== Murinoglobulin 1 like 1 (Mug5) in Rattus norvegicus [A0A0G2K926] ==

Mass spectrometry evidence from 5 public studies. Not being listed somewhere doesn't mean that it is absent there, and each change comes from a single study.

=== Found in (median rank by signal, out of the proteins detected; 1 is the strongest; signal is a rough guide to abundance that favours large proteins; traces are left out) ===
blood plasma: #8 of 230 (1 study)
blood: #88 of 1400 (1 study)
submandibular gland: #740 of 4700 (1 study)
cerebral cortex: #2000 of 3900 (1 study)

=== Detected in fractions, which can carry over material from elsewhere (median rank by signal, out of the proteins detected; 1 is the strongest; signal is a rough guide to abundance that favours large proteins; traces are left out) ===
blood plasma, depleted of abundant proteins: #1 of 190 (1 study)
liver, microsomes: #690 of 5400 (1 study)

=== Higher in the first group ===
right cerebral cortex of adult rats | MCAO with 1 day reperfusion vs sham | 2.8x (n=4)